**FHL1, Four and a half LIM domains 1, Bos taurus**

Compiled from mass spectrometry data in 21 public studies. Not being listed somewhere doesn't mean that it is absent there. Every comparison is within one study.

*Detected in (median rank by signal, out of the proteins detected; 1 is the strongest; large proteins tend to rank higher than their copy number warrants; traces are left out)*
* skeletal muscle  #36 of 580 (2 studies, 30 to 41)
* longissimus thoracis muscle  #39 of 600 (1 study)
* anterior pituitary  #580 of 3800 (1 study)
* vitreous humor  #360 of 1200 (1 study)
* sperm  #460 of 1700 (3 studies, 320 to 630)
* rumen epithelium  #930 of 3000 (1 study)
* corpus luteum  #790 of 1700 (1 study)
* cerebral cortex  #810 of 1200 (1 study)
* submandibular gland  #1300 of 3100 (1 study)
* arcuate nucleus  #1600 of 4300 (1 study)
* MDBK cells (Bos taurus with Caprine alphaherpesvirus 1)  #1800 of 3100 (1 study)
* MDBK cells  #1900 of 3100 (1 study)
* testis  #2700 of 4400 (1 study)
* kidney  #3200 of 5200 (1 study)

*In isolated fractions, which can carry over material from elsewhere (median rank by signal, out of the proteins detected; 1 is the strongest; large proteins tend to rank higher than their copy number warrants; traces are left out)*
* ovarian medulla, decellularized extracellular matrix  #160 of 2200 (1 study)
* bone, hydroxylamine extract  #82 of 410 (1 study)
* lens cortex, insoluble fraction  #150 of 1200 (1 study)
* blood serum, filter-retained particles  #140 of 1100 (1 study)
* oviduct, decellularized extracellular matrix  #240 of 2500 (1 study)
* lens cortex, soluble fraction  #150 of 710 (1 study)
* ovarian cortex, decellularized extracellular matrix  #250 of 1900 (1 study)
* bone, guanidine HCl extract  #150 of 620 (1 study)
* endometrium, decellularized extracellular matrix  #360 of 1900 (1 study)
* vitreous humor, extracellular vesicles  #280 of 970 (1 study)

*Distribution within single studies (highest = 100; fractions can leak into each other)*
* ovarian medulla decellularized extracellular matrix 100, oviduct decellularized extracellular matrix 54, ovarian cortex decellularized extracellular matrix 46, endometrium decellularized extracellular matrix 29

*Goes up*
* TNFα/IL-6/sIL-6R cytokines vs untreated, in culture medium of knee articular cartilage explants from 1-2-week-old calves: 4.5× (n=3)

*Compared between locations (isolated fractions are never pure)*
* endometrium vs oviduct, in Bos taurus decellularized extracellular matrix: 1.8× lower (n=10)
* outer cortex region 1 vs outer cortex region 2, in insoluble fraction of lens cortex fiber cells from bovine lenses: 2.6× lower (n=4)
* outer cortex region 1 vs outer cortex region 2, in soluble fraction of lens cortex fiber cells from bovine lenses: 1.7× lower (n=4)
* ovarian cortex vs ovarian medulla, in Bos taurus decellularized extracellular matrix: 2.1× lower (n=10)